Protein abundance in whole Arabidopsis thaliana leaves without protoplasting (1 to 268 of 4288)

Whole leaves of Arabidopsis thaliana were analysed without enzymatic digestion of their cell walls. They serve as the intact-tissue reference for a study that enzymatically released guard cell and mesophyll cell protoplasts and sorted them by flow cytometry to compare the two cell types. Guard cells form the stomatal pores, and abscisic acid closes them through the kinase SnRK2.6/OST1.

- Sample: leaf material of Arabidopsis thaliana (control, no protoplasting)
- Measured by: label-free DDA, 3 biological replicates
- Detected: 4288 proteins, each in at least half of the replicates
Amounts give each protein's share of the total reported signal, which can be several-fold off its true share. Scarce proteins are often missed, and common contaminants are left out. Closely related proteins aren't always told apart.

Gene	Description	Share (%)
At2g10940	Bifunctional inhibitor/lipid-transfer protein/seed storage 2S albumin superfamily protein	2.8
rbcL	Ribulose bisphosphate carboxylase large chain	2.7
TGG1	Myrosinase 1	1.6
atpB	ATP synthase subunit beta, chloroplastic	1.2
At1g07940	GTP binding Elongation factor Tu family protein	1.1
At1g33590	Leucine-rich repeat (LRR) family protein	1.1
At1g78850	EP1-like glycoprotein 3	1.1
SHM1	Serine hydroxymethyltransferase 1, mitochondrial	1.1
RCA	Ribulose bisphosphate carboxylase/oxygenase activase, chloroplastic	0.87
RBCS-3B	Ribulose bisphosphate carboxylase small subunit 3B, chloroplastic	0.87
MS1	5-methyltetrahydropteroyltriglutamate--homocysteine methyltransferase 1	0.78
DGR2	Protein DUF642 L-GALACTONO-1,4-LACTONE-RESPONSIVE GENE 2	0.76
AED3	Aspartyl protease AED3	0.75
At1g78830	EP1-like glycoprotein 2	0.73
At1g68590	Small ribosomal subunit protein cS23z	0.72
At3g20820	Leucine-rich repeat (LRR) family protein	0.7
PGK1	Phosphoglycerate kinase 1, chloroplastic	0.69
PETs	Polyprotein of EF-Ts, chloroplastic	0.67
GDCST	Aminomethyltransferase, mitochondrial	0.63
PSBO2	Oxygen-evolving enhancer protein 1-2, chloroplastic	0.62
At1g49750	Leucine-rich repeat (LRR) family protein	0.61
atpA	ATP synthase subunit alpha, chloroplastic	0.61
GAPC2	Glyceraldehyde-3-phosphate dehydrogenase GAPC2, cytosolic	0.59
AT2G34420.1	photosystem II light harvesting complex gene B1B2	0.57
FBA3	Fructose-bisphosphate aldolase 3, chloroplastic	0.56
AT1G03230.1	Eukaryotic aspartyl protease family protein	0.56
GER3	Germin-like protein subfamily 3 member 3	0.55
AT5G44020.1	HAD superfamily, subfamily IIIB acid phosphatase	0.55
At5g08680	ATP synthase subunit beta-3, mitochondrial	0.5
At2g07698	ATPase, F1 complex, alpha subunit protein	0.5
SAHH1	Adenosylhomocysteinase 1	0.5
LRX3	Leucine-rich repeat extensin-like protein 3	0.47
PME3	Pectinesterase/pectinesterase inhibitor 3	0.44
At5g20950	Glycosyl hydrolase family protein	0.43
BGLU44	Beta-glucosidase 44	0.41
LOS1	Elongation factor 2	0.41
AAC1	ADP,ATP carrier protein 1, mitochondrial	0.41
XYL1	Alpha-xylosidase 1	0.4
At5g07030	Eukaryotic aspartyl protease family protein	0.39
BGAL1	Beta-galactosidase 1	0.39
GLO1	Glycolate oxidase 1	0.36
LLP	Lectin-like protein	0.34
XTH4	Xyloglucan endotransglucosylase/hydrolase protein 4	0.34
CuAOalpha2	Amine oxidase [copper-containing] alpha 2, peroxisomal	0.33
GSTF9	Glutathione S-transferase F9	0.33
CTIMC	Triosephosphate isomerase, cytosolic	0.33
At4g20830	Berberine bridge enzyme-like 19	0.32
GAPB	Glyceraldehyde-3-phosphate dehydrogenase GAPB, chloroplastic	0.32
RBCS-1A	Ribulose bisphosphate carboxylase small subunit 1A, chloroplastic	0.32
GLP1	Germin-like protein subfamily 3 member 1	0.32
At1g07660	Histone H4	0.32
MDH1	Malate dehydrogenase 1, cytoplasmic	0.31
PER34	Peroxidase 34	0.31
TUFA	Elongation factor Tu, chloroplastic	0.31
TKL-1	Transketolase-1, chloroplastic	0.31
CLPC1	Chaperone protein ClpC1, chloroplastic	0.3
ACT7	Actin-7	0.29
HSP70-1	Heat shock 70 kDa protein 1	0.29
PER12	Peroxidase 12	0.28
At1g53240	Malate dehydrogenase 1, mitochondrial	0.28
AT3G47800.1	Galactose mutarotase-like superfamily protein	0.28
XTH7	Probable xyloglucan endotransglucosylase/hydrolase protein 7	0.28
PSBO1	Oxygen-evolving enhancer protein 1-1, chloroplastic	0.28
AP4M	AP-4 complex subunit mu	0.27
FBA8	Fructose-bisphosphate aldolase 8, cytosolic	0.26
GLN2	Glutamine synthetase, chloroplastic/mitochondrial	0.26
GAPA1	Glyceraldehyde-3-phosphate dehydrogenase GAPA1, chloroplastic	0.26
At1g76160	SKU5 similar 5	0.25
At1g57720	Probable elongation factor 1-gamma 2	0.25
At3g11930	Adenine nucleotide alpha hydrolases-like superfamily protein	0.24
AT4G22010.1	SKU5 similar 4	0.24
ARP1	Large ribosomal subunit protein uL3z	0.24
PAE7	Pectin acetylesterase 7	0.23
METK4	S-adenosylmethionine synthase 4	0.23
GASA1	Gibberellin-regulated protein 1	0.23
At1g04820	tubulin alpha-4 chain	0.23
ENO2	Bifunctional enolase 2/transcriptional activator	0.22
At3g08030	Protein of unknown function, DUF642	0.22
CPN60B1	Chaperonin 60 subunit beta 1, chloroplastic	0.22
EIF4A1	Eukaryotic initiation factor 4A-1	0.22
FBA2	Fructose-bisphosphate aldolase 2, chloroplastic	0.21
AHA1	ATPase 1, plasma membrane-type	0.21
LPD1	Dihydrolipoyl dehydrogenase 1, mitochondrial	0.21
AT3G52500.1	Eukaryotic aspartyl protease family protein	0.21
LHCB5	Chlorophyll a-b binding protein CP26, chloroplastic	0.2
LHCA3	Photosystem I chlorophyll a/b-binding protein 3-1, chloroplastic	0.2
CSP41B	Chloroplast stem-loop binding protein of 41 kDa b, chloroplastic	0.2
AT1G03220.1	Eukaryotic aspartyl protease family protein	0.2
RPL8A	Large ribosomal subunit protein uL2z	0.2
RPS4B	Small ribosomal subunit protein eS4y	0.2
BXL1	Beta-D-xylosidase 1	0.19
HSP90-3	Heat shock protein 90-3	0.19
TUBB4	Tubulin beta-4 chain	0.19
BIP1	Heat shock 70 kDa protein BIP1	0.19
RPL13B	Large ribosomal subunit protein eL13z	0.19
SBT1.8	Subtilisin-like protease SBT1.8	0.18
RPP2A	Large ribosomal subunit protein P2z	0.18
At1g04040	HAD superfamily, subfamily IIIB acid phosphatase	0.18
ATPC1	ATP synthase gamma chain 1, chloroplastic	0.17
At3g54400	Eukaryotic aspartyl protease family protein	0.17
MPPbeta	Probable mitochondrial-processing peptidase subunit beta, mitochondrial	0.17
PNSB1	Photosynthetic NDH subunit of subcomplex B 1, chloroplastic	0.16
RPP0B	Large ribosomal subunit protein uL10y	0.16
NDPK3	Nucleoside diphosphate kinase III, chloroplastic/mitochondrial	0.16
BCA2	Beta carbonic anhydrase 2, chloroplastic	0.16
RPS9B	Small ribosomal subunit protein uS4z	0.16
APF2	Aspartyl protease family protein 2	0.16
ASP5	Aspartate aminotransferase, chloroplastic	0.16
RACK1A	Small ribosomal subunit protein RACK1z	0.16
ESM1	GDSL esterase/lipase ESM1	0.16
RPL7AB	Large ribosomal subunit protein eL8y	0.16
MS2	5-methyltetrahydropteroyltriglutamate--homocysteine methyltransferase 2	0.15
RPL4D	Large ribosomal subunit protein uL4y	0.15
BGAL6	Beta-galactosidase 6	0.15
GGT1	Glutathione hydrolase 1	0.15
VHA-A	V-type proton ATPase catalytic subunit A	0.15
CWINV1	Beta-fructofuranosidase, insoluble isoenzyme CWINV1	0.15
SCPL46	Serine carboxypeptidase-like 46	0.15
At5g45950	GDSL esterase/lipase At5g45950	0.15
RPSaA	Small ribosomal subunit protein uS2z	0.15
PPC2	Phosphoenolpyruvate carboxylase 2	0.15
RPL27AB	Large ribosomal subunit protein uL15y	0.14
RPL5B	Large ribosomal subunit protein uL18y	0.14
psbD	Photosystem II D2 protein	0.14
PLC2	Phosphoinositide phospholipase C 2	0.14
GLU1	Ferredoxin-dependent glutamate synthase 1, chloroplastic/mitochondrial	0.14
SAM2	S-adenosylmethionine synthase 2	0.14
At4g25900	Galactose mutarotase-like superfamily protein	0.14
AT3G61820.1	Eukaryotic aspartyl protease family protein	0.14
SCPL24	Serine carboxypeptidase 24	0.14
RPL1	Large ribosomal subunit protein uL1c	0.14
BCA1	Beta carbonic anhydrase 1, chloroplastic	0.14
CICDH	Cytosolic isocitrate dehydrogenase [NADP]	0.14
GRF1	14-3-3-like protein GF14 chi	0.14
AGAL1	Alpha-galactosidase 1	0.14
MDAR1	Monodehydroascorbate reductase 1, peroxisomal	0.14
AT1G15820.1	light harvesting complex photosystem II subunit 6	0.14
At1g02335	Germin-like protein subfamily 2 member 2	0.13
VDAC1	Mitochondrial outer membrane protein porin 1	0.13
METK3	S-adenosylmethionine synthase 3	0.13
At1g33600	Leucine-rich repeat (LRR) family protein	0.13
AT5G62350.1	Plant invertase/pectin methylesterase inhibitor superfamily protein	0.13
At1g78820	EP1-like glycoprotein 1	0.13
PSAF	Photosystem I reaction center subunit III, chloroplastic	0.13
HEXO3	Beta-hexosaminidase 3	0.12
CDC48A	Cell division control protein 48 homolog A	0.12
SIR	Assimilatory sulfite reductase (ferredoxin), chloroplastic	0.12
MPPalpha1	Probable mitochondrial-processing peptidase subunit alpha-1, mitochondrial	0.12
LEC	Lectin-like protein LEC	0.12
HTH	Protein HOTHEAD	0.12
At3g58610	Ketol-acid reductoisomerase, chloroplastic	0.12
APS1	ATP sulfurylase 1, chloroplastic	0.12
At1g30230	Elongation factor 1-delta 1	0.12
At1g41830	SKU5-similar 6	0.12
PME61	Probable pectinesterase/pectinesterase inhibitor 61	0.12
GRF3	14-3-3-like protein GF14 psi	0.11
HEMC	Porphobilinogen deaminase, chloroplastic	0.11
RPL14B	Large ribosomal subunit protein eL14y	0.11
CPN20	20 kDa chaperonin, chloroplastic	0.11
At1g52740	Probable histone H2A variant 3	0.11
LRX4	Leucine-rich repeat extensin-like protein 4	0.11
GLDP1	Glycine dehydrogenase (decarboxylating) 1, mitochondrial	0.11
RPL11A	Large ribosomal subunit protein uL5z	0.11
CHLI1	Magnesium-chelatase subunit ChlI-1, chloroplastic	0.11
PAE11	Pectin acetylesterase 11	0.11
CRRSP38	Cysteine-rich repeat secretory protein 38	0.11
HSP90-7	Endoplasmin homolog	0.11
RPL7AA	Large ribosomal subunit protein eL8z	0.11
At2g20420	Succinate--CoA ligase [ADP-forming] subunit beta, mitochondrial	0.11
BXL7	Probable beta-D-xylosidase 7	0.11
EXPA6	Expansin-A6	0.11
PLDALPHA1	Phospholipase D alpha 1	0.11
ACO3	Aconitate hydratase 3, mitochondrial	0.11
SBT1.6	Subtilisin-like protease SBT1.6	0.11
SEOA	Protein SIEVE ELEMENT OCCLUSION A	0.11
RPL27C	Large ribosomal subunit protein eL27x	0.1
OASA1	Cysteine synthase 1	0.1
RPS2A	Small ribosomal subunit protein uS5z	0.1
RPL4A	Large ribosomal subunit protein uL4z	0.1
CHC2	Clathrin heavy chain 2	0.1
DJ1A	Protein DJ-1 homolog A	0.1
ASPG1	Protein ASPARTIC PROTEASE IN GUARD CELL 1	0.1
SBT1.7	Subtilisin-like protease SBT1.7	0.1
CPN60A1	Chaperonin 60 subunit alpha 1, chloroplastic	0.1
ANN1	Annexin D1	0.1
ASP2	Aspartate aminotransferase, cytoplasmic isozyme 1	0.099
EXPA1	Expansin-A1	0.099
At5g12940	Leucine-rich repeat (LRR) family protein	0.099
BAS1	2-Cys peroxiredoxin BAS1, chloroplastic	0.098
At3g55410	2-oxoglutarate dehydrogenase, E1 component	0.098
FDH1	Formate dehydrogenase, chloroplastic/mitochondrial	0.098
PGIP2	Polygalacturonase inhibitor 2	0.098
RPS8A	Small ribosomal subunit protein eS8z	0.097
CSP41A	Chloroplast stem-loop binding protein of 41 kDa a, chloroplastic	0.097
RPL18C	Large ribosomal subunit protein eL18x	0.097
DIR20	Dirigent protein 20	0.097
RPL9B	Large ribosomal subunit protein uL6z/uL6y	0.097
EXPA11	Expansin-A11	0.096
At2g03980	GDSL esterase/lipase At2g03980	0.096
PER31	Peroxidase 31	0.096
PGM1	2,3-bisphosphoglycerate-independent phosphoglycerate mutase 1	0.096
MTHFR1	Methylenetetrahydrofolate reductase (NADH) 1	0.095
RPL6C	Large ribosomal subunit protein eL6x	0.095
At2g21390	Coatomer subunit alpha-2	0.095
ATTI6	Defensin-like protein 197	0.094
SEOB	Protein SIEVE ELEMENT OCCLUSION B	0.094
PGK3	Phosphoglycerate kinase 3, cytosolic	0.094
At5g23400	Leucine-rich repeat (LRR) family protein	0.094
ACO2	Aconitate hydratase 2, mitochondrial	0.093
SBT1.2	Subtilisin-like protease SBT1.2	0.092
At1g04680	Probable pectate lyase 1	0.092
RABA2C	Ras-related protein RABA2c	0.092
PMDH2	Malate dehydrogenase 2, peroxisomal	0.091
psbC	Photosystem II CP43 reaction center protein	0.091
At4g37210	Tetratricopeptide repeat (TPR)-like superfamily protein	0.091
GGAT1	Glutamate--glyoxylate aminotransferase 1	0.09
At2g21870	Probable ATP synthase 24 kDa subunit, mitochondrial	0.09
PSBP1	Oxygen-evolving enhancer protein 2-1, chloroplastic	0.09
UBP1A	Oligouridylate-binding protein 1A	0.09
ADK1	Adenosine kinase 1	0.089
ATPC	ATP synthase subunit gamma, mitochondrial	0.089
At1g23190	Probable phosphoglucomutase, cytoplasmic 1	0.089
SCPL42	Serine carboxypeptidase-like 42	0.088
BGAL10	Beta-galactosidase 10	0.088
CPEFG	Elongation factor G, chloroplastic	0.088
HPR	Glycerate dehydrogenase HPR, peroxisomal	0.088
ACA1	Alpha carbonic anhydrase 1, chloroplastic	0.086
At1g29670	GDSL esterase/lipase At1g29670	0.086
At5g11420	BIIDXI-like protein At5g11420	0.086
PSAT1	Phosphoserine aminotransferase 1, chloroplastic	0.086
RPL12A	Large ribosomal subunit protein bL12cz	0.086
NDK1	Nucleoside diphosphate kinase 1	0.086
At3g16530	Lectin-like protein At3g16530	0.086
RPL4	Large ribosomal subunit protein uL4c	0.085
PBD2	Proteasome subunit beta type-2-B	0.084
MDAR5	Monodehydroascorbate reductase, chloroplastic/mitochondrial	0.084
PRXQ	Peroxiredoxin Q, chloroplastic	0.084
At5g12950	Putative glycosyl hydrolase of unknown function (DUF1680)	0.083
PPL1	PsbP-like protein 1, chloroplastic	0.082
RPS6B	Small ribosomal subunit protein eS6y	0.082
GAD2	Glutamate decarboxylase 2	0.081
ATPD	ATP synthase subunit delta, chloroplastic	0.081
AIR3	Subtilisin-like protease SBT5.3	0.081
atpF	ATP synthase subunit b, chloroplastic	0.081
VHA-B3	V-type proton ATPase subunit B3	0.081
IMDH1	3-isopropylmalate dehydrogenase 1, chloroplastic	0.081
PRXIIE	Peroxiredoxin-2E, chloroplastic	0.08
At1g21670	LOCATED IN: cell wall, plant-type cell wall	0.079
LRX5	Leucine-rich repeat extensin-like protein 5	0.078
CPN60	Chaperonin CPN60, mitochondrial	0.078
LAP1	Leucine aminopeptidase 1	0.078
SHM4	Serine hydroxymethyltransferase 4	0.078
RPL10AA	Large ribosomal subunit protein uL1z	0.078
At5g55070	Dihydrolipoyllysine-residue succinyltransferase component of 2-oxoglutarate dehydrogenase complex 1, mitochondrial	0.077
PAP6	Plastid-lipid-associated protein 6, chloroplastic	0.076
PGDH1	D-3-phosphoglycerate dehydrogenase 1, chloroplastic	0.076
TCTP1	Translationally-controlled tumor protein 1	0.076
PBA1	Proteasome subunit beta type-6	0.076
RPL7C	Large ribosomal subunit protein uL30x	0.075
At4g24780	Probable pectate lyase 18	0.074
PTAC16	Protein PLASTID TRANSCRIPTIONALLY ACTIVE 16, chloroplastic	0.074
VDAC3	Mitochondrial outer membrane protein porin 3	0.074
SYT1	Synaptotagmin-1	0.074
HSP70-9	Heat shock 70 kDa protein 9, mitochondrial	0.073
UGP2	UTP--glucose-1-phosphate uridylyltransferase 2	0.073
RPL5	Large ribosomal subunit protein uL5c	0.073
CYP20-3	Peptidyl-prolyl cis-trans isomerase CYP20-3, chloroplastic	0.073
RPS1	Small ribosomal subunit protein bS1c	0.073

Photosynthetic and photorespiratory proteins rank near the top, including Rubisco subunits and Rubisco activase, chloroplast ATP synthase, glycine decarboxylase T-protein (GDCST), serine hydroxymethyltransferase 1 and glycolate oxidase 1. Many secreted cell wall proteins are also prominent, such as EP1-like glycoproteins, pectinesterase 3, xyloglucan endotransglucosylase 4, beta-galactosidase 1 and alpha-xylosidase 1, which fits intact tissue that still has its walls. Myrosinase TGG1, part of the glucosinolate defence system of Brassicaceae, is among the most abundant proteins.